== RPA1 (Replication protein A subunit) in Macaca fascicularis [A0A2K5U404] ==

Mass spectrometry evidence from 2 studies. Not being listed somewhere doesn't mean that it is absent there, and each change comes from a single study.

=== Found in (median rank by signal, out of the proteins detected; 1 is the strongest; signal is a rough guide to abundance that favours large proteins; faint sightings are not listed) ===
spinal cord	no. 2700 of 5200 (1 study)
cerebral cortex	no. 3000 of 5300 (1 study)
liver	no. 2900 of 4300 (1 study)